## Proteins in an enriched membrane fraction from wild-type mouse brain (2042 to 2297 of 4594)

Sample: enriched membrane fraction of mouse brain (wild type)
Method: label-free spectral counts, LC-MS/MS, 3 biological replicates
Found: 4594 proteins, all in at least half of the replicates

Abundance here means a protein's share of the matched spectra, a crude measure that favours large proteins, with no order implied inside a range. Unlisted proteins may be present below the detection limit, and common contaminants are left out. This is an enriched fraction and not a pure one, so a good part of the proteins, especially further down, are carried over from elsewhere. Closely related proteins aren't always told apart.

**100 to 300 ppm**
Gene	Protein name
Abcf2	ATP-binding cassette sub-family F member 2
Abhd17c	Alpha/beta hydrolase domain-containing protein 17C
Acbd5	Acyl-CoA-binding domain-containing protein 5
Ankfy1	Rabankyrin-5
Ankib1	Ankyrin repeat and IBR domain-containing protein 1
Atp5f1d	ATP synthase F(1) complex subunit delta, mitochondrial
Bltp2	Bridge-like lipid transfer protein family member 2
Blvra	Biliverdin reductase A
Bzw1	eIF5-mimic protein 2
C2cd4c	C2 calcium-dependent domain-containing protein 4C
Camsap2	Calmodulin-regulated spectrin-associated protein 2
CAPZB	F-actin-capping protein subunit beta
Ccdc51	Mitochondrial potassium channel
Cdk5rap3	CDK5 regulatory subunit-associated protein 3
Chmp4b	Charged multivesicular body protein 4b
Clstn1	Calsyntenin-1
Cmtm5	CKLF-like MARVEL transmembrane domain-containing protein 5
Cnpy2	Protein canopy homolog 2
Cnpy3	Protein canopy homolog 3
Cnrip1	CB1 cannabinoid receptor-interacting protein 1
Cntn6	Contactin-6
Cops6	COP9 signalosome complex subunit 6
Cotl1	Coactosin-like protein
Ctbp1	C-terminal-binding protein 1
Diras2	GTP-binding protein Di-Ras2
Dnajb4	DnaJ homolog subfamily B member 4
Dpy19l1	Protein C-mannosyl-transferase DPY19L1
Drg1	Developmentally-regulated GTP-binding protein 1
Dusp15	Dual specificity protein phosphatase 15
Eefsec	Selenocysteine-specific elongation factor
Eif3l	Eukaryotic translation initiation factor 3 subunit L
Elapor2	Endosome/lysosome-associated apoptosis and autophagy regulator family member 2
Ephb6	Ephrin type-B receptor 6
Fam162a	Protein FAM162A
Flad1	FAD synthase
Fmnl1	Formin-like protein 1
Fnbp1l	Formin-binding protein 1-like
Gabra4	Gamma-aminobutyric acid receptor subunit alpha-4
Gabra6	Gamma-aminobutyric acid receptor subunit alpha-6
Gprc5b	G-protein coupled receptor family C group 5 member B
GRIA4	Glutamate receptor 4
Grik5	Glutamate receptor ionotropic, kainate 5
Heph	Hephaestin
Homer2	Homer protein homolog 2
Hsd11b1	11-beta-hydroxysteroid dehydrogenase 1
Hsd17b8	(3R)-3-hydroxyacyl-CoA dehydrogenase
Hspa1a	Heat shock 70 kDa protein 1A
Icmt	Protein-S-isoprenylcysteine O-methyltransferase
Impdh2	Inosine-5'-monophosphate dehydrogenase 2
Kcna3	Potassium voltage-gated channel subfamily A member 3
Kcnc2	Voltage-gated potassium channel KCNC2
Kcnj3	G protein-activated inward rectifier potassium channel 1
Kiaa0319l	Dyslexia-associated protein KIAA0319-like protein
Lamp5	Lysosome-associated membrane glycoprotein 5
Larp1	La-related protein 1
Lgi4	Leucine-rich repeat LGI family member 4
Lin7b	Protein lin-7 homolog B
Lman1	Protein ERGIC-53
Lmbrd2	G-protein coupled receptor-associated protein LMBRD2
Lxn	Latexin
Map3k5	Mitogen-activated protein kinase kinase kinase 5
Mfn1	Mitofusin-1
Mrps9	Small ribosomal subunit protein uS9m
Mtfp1	Mitochondrial fission process protein 1
Mvb12b	Multivesicular body subunit 12B
Mvp	Major vault protein
Naa25	N-alpha-acetyltransferase 25, NatB auxiliary subunit
Nampt	Nicotinamide phosphoribosyltransferase
NCS1	Neuronal calcium sensor 1
Ndufaf2	NADH dehydrogenase [ubiquinone] 1 alpha subcomplex assembly factor 2
Nqo1	NAD(P)H dehydrogenase [quinone] 1
Ntng1	Netrin-G1
Nwd2	NACHT and WD repeat domain-containing protein 2
Odr4	Protein odr-4 homolog
Olfm3	Noelin-3
Osbpl1a	Oxysterol-binding protein-related protein 1
Pam	Peptidyl-glycine alpha-amidating monooxygenase
Pdxp	Chronophin
Pfn2	Profilin-2
Pgrmc2	Membrane-associated progesterone receptor component 2
PIP4P2	Type 2 phosphatidylinositol 4,5-bisphosphate 4-phosphatase
Plpbp	Pyridoxal phosphate homeostasis protein
Ppt1	Palmitoyl-protein thioesterase 1
PSMA5	Proteasome subunit alpha type-5
Psma7	Proteasome subunit alpha type-7
Psmb4	Proteasome subunit beta type-4
Psmb5	Proteasome subunit beta type-5
Ptprj	Receptor-type tyrosine-protein phosphatase eta
Rab1b	Ras-related protein Rab-1B
Rab24	Ras-related protein Rab-24
RAB30	Ras-related protein Rab-30
Rb1cc1	RB1-inducible coiled-coil protein 1
Rftn1	Raftlin
Rpl18a	Large ribosomal subunit protein eL20
RPS10	Small ribosomal subunit protein eS10
Rusf1	RUS family member 1
Scfd2	Sec1 family domain-containing protein 2
Sdcbp	Syntenin-1
Sdr39u1	Epimerase family protein SDR39U1
Sec63	Translocation protein SEC63 homolog
Slc20a1	Sodium-dependent phosphate transporter 1
Slc25a14	Brain mitochondrial carrier protein 1
Slc7a2	Cationic amino acid transporter 2
Spag9	C-Jun-amino-terminal kinase-interacting protein 4
Susd2	Sushi domain-containing protein 2
Syt5	Synaptotagmin-5
Tmem35a	Novel acetylcholine receptor chaperone
Tmem87a	Transmembrane protein 87A
Tomm22	Mitochondrial import receptor subunit TOM22 homolog
Tpbg	Trophoblast glycoprotein
Tpd52	Tumor protein D52
Tppp3	Tubulin polymerization-promoting protein family member 3
Trappc6b	Trafficking protein particle complex subunit 6B
Tusc3	Dolichyl-diphosphooligosaccharide--protein glycosyltransferase subunit TUSC3
Txnl1	Thioredoxin-like protein 1
Txnrd2	Thioredoxin reductase 2, mitochondrial
Tyro3	Tyrosine-protein kinase receptor TYRO3
Ube3c	Ubiquitin-protein ligase E3C
Vamp7	Vesicle-associated membrane protein 7

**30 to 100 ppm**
Gene	Name
Abl2	Tyrosine-protein kinase ABL2
Acox3	Peroxisomal acyl-coenzyme A oxidase 3
Adss1	Adenylosuccinate synthetase isozyme 1
Aida	Axin interactor, dorsalization-associated protein
Akap12	A-kinase anchor protein 12
Amer2	APC membrane recruitment protein 2
Anp32a	Acidic leucine-rich nuclear phosphoprotein 32 family member A
Anxa11	Annexin A11
Apoa1	Apolipoprotein A-I
Arl6ip5	PRA1 family protein 3
Arpc1b	Actin-related protein 2/3 complex subunit 1B
Arrb1	Beta-arrestin-1
Asic1	Acid-sensing ion channel 1
Bcap29	B-cell receptor-associated protein 29
Cadps2	Calcium-dependent secretion activator 2
CBLN1	Cerebellin-1
Cdc37	Hsp90 co-chaperone Cdc37
Cdk16	Cyclin-dependent kinase 16
Clpb	Mitochondrial disaggregase
Cmpk2	UMP-CMP kinase 2, mitochondrial
Cops3	COP9 signalosome complex subunit 3
Cops7a	COP9 signalosome complex subunit 7a
Cpox	Oxygen-dependent coproporphyrinogen-III oxidase, mitochondrial
CSNK1E	Casein kinase I isoform epsilon
Daglb	Diacylglycerol lipase-beta
Dao	D-amino-acid oxidase
Dap3	Small ribosomal subunit protein mS29
Ddah2	Putative hydrolase DDAH2
Dhrs7	Dehydrogenase/reductase SDR family member 7
Dnajb12	DnaJ homolog subfamily B member 12
Dnajb14	DnaJ homolog subfamily B member 14
Dpp3	Dipeptidyl peptidase 3
Eea1	Early endosome antigen 1
EIF3E	Eukaryotic translation initiation factor 3 subunit E
Enoph1	Enolase-phosphatase E1
Entpd5	Ectonucleoside triphosphate diphosphohydrolase 5
Epb42	Protein 4.2
Ephx2	Bifunctional epoxide hydrolase 2
Erlec1	Endoplasmic reticulum lectin 1
Fabp5	Fatty acid-binding protein 5
Fads1	Acyl-CoA (8-3)-desaturase
Far1	Fatty acyl-CoA reductase 1
Fdps	Farnesyl pyrophosphate synthase
Fundc2	FUN14 domain-containing protein 2
G6pc3	Glucose-6-phosphatase 3
Glra1	Glycine receptor subunit alpha-1
Gna12	Guanine nucleotide-binding protein subunit alpha-12
Golm2	Protein GOLM2
Gpx1	Glutathione peroxidase 1
Grk6	G protein-coupled receptor kinase 6
Hccs	Holocytochrome c-type synthase
Hdac11	Histone deacetylase 11
Hdhd3	Haloacid dehalogenase-like hydrolase domain-containing protein 3
Heatr5b	HEAT repeat-containing protein 5B
Hnrnph1	Heterogeneous nuclear ribonucleoprotein H
Htra1	Serine protease HTRA1
Il1rap	Interleukin-1 receptor accessory protein
Jph3	Junctophilin-3
Kcnj4	Inward rectifier potassium channel 4
Kcnq3	Potassium voltage-gated channel subfamily KQT member 3
Kdsr	3-ketodihydrosphingosine reductase
Ldah	Lipid droplet-associated hydrolase
Lin7c	Protein lin-7 homolog C
Map4k4	Mitogen-activated protein kinase kinase kinase kinase 4
Mgrn1	E3 ubiquitin-protein ligase MGRN1
Myo1c	Unconventional myosin-Ic
Nadk2	NAD kinase 2, mitochondrial
Nck2	Cytoplasmic protein NCK2
Ndufaf1	Complex I intermediate-associated protein 30, mitochondrial
Ndufaf3	NADH dehydrogenase [ubiquinone] 1 alpha subcomplex assembly factor 3
Neto2	Neuropilin and tolloid-like protein 2
Nipsnap3b	Protein NipSnap homolog 3B
Nit2	Omega-amidase NIT2
Nln	Neurolysin, mitochondrial
Nt5e	5'-nucleotidase
Oplah	5-oxoprolinase
Oxsm	3-oxoacyl-[acyl-carrier-protein] synthase, mitochondrial
P2ry12	P2Y purinoceptor 12
Pacs2	Phosphofurin acidic cluster sorting protein 2
Pafah1b2	Platelet-activating factor acetylhydrolase IB subunit alpha2
Pcsk1n	ProSAAS
Pdcd10	Programmed cell death protein 10
Pdcd6	Programmed cell death protein 6
Pde1a	Dual specificity calcium/calmodulin-dependent 3',5'-cyclic nucleotide phosphodiesterase 1A
Pin1	Peptidyl-prolyl cis-trans isomerase NIMA-interacting 1
PLCXD3	PI-PLC X domain-containing protein 3
Pmpcb	Mitochondrial-processing peptidase subunit beta
Ppif	Peptidyl-prolyl cis-trans isomerase F, mitochondrial
Ppme1	Protein phosphatase methylesterase 1
Ppox	Protoporphyrinogen oxidase
Prkra	Interferon-inducible double-stranded RNA-dependent protein kinase activator A
PRPSAP1	Phosphoribosyl pyrophosphate synthase-associated protein 1
Psmb2	Proteasome subunit beta type-2
PSMC5	26S proteasome regulatory subunit 8
Ptpmt1	Phosphatidylglycerophosphatase and protein-tyrosine phosphatase 1
Pvalb	Parvalbumin alpha
Q8C3W1	Uncharacterized protein C1orf198 homolog
Rab2b	Ras-related protein Rab-2B
Rab31	Ras-related protein Rab-31
Rgs17	Regulator of G-protein signaling 17
Rgs9	Regulator of G-protein signaling 9
Rheb	GTP-binding protein Rheb
Ric8a	Chaperone Ric-8A
Rida	2-iminobutanoate/2-iminopropanoate deaminase
Rnf14	E3 ubiquitin-protein ligase RNF14
Rp2	Protein XRP2
RPL19	Large ribosomal subunit protein eL19
RPSA	Small ribosomal subunit protein uS2
S1pr1	Sphingosine 1-phosphate receptor 1
Sbf2	Myotubularin-related protein 13
Sec14l2	SEC14-like protein 2
Sgta	Small glutamine-rich tetratricopeptide repeat-containing protein alpha
Slc6a6	Sodium- and chloride-dependent taurine transporter
Spcs2	Signal peptidase complex subunit 2
Sqor	Sulfide:quinone oxidoreductase, mitochondrial
Ssr4	Translocon-associated protein subunit delta
Stk24	Serine/threonine-protein kinase 24
Sult4a1	Sulfotransferase 4A1
Syt11	Synaptotagmin-11
Tanc1	Protein TANC1
Taok2	Serine/threonine-protein kinase TAO2
Thop1	Thimet oligopeptidase
TMED2	Transmembrane emp24 domain-containing protein 2
Tmem38a	Trimeric intracellular cation channel type A
Tnpo3	Transportin-3
Tpt1	Translationally-controlled tumor protein
Trappc4	Trafficking protein particle complex subunit 4
Trappc5	Trafficking protein particle complex subunit 5
Tspan7	Tetraspanin-7
UBE2L3	Ubiquitin-conjugating enzyme E2 L3
Ube3b	Ubiquitin-protein ligase E3B
Uso1	General vesicular transport factor p115
Vps4a	Vacuolar protein sorting-associated protein 4A
Vti1a	Vesicle transport through interaction with t-SNAREs homolog 1A
Wwp2	NEDD4-like E3 ubiquitin-protein ligase WWP2
Yes1	Tyrosine-protein kinase Yes
Zdhhc17	Palmitoyltransferase ZDHHC17